== Staphylococcus aureus SAOUHSC_02246, Fe/B12 periplasmic-binding domain-containing protein ==

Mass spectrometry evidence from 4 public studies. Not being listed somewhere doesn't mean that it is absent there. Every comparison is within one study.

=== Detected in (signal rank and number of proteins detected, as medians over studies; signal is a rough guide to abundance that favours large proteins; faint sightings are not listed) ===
* cultured cells	no. 770 of 1100 (2 studies, 440 to 1100)

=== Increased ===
* monensin-resistant mutant 2 vs susceptible parent strain [Staphylococcus aureus USA300 JE2 strains grown in Mueller-Hinton broth]: 1.6x (n=2)
* monensin-resistant mutant 4 vs susceptible parent strain [Staphylococcus aureus USA300 JE2 strains grown in Mueller-Hinton broth]: 2.1x (n=2)
* 3.13 µM I16 vs DMSO, stationary phase [Staphylococcus aureus NCTC 8325 cultures in stationary growth phase]: 1.5x (n=3)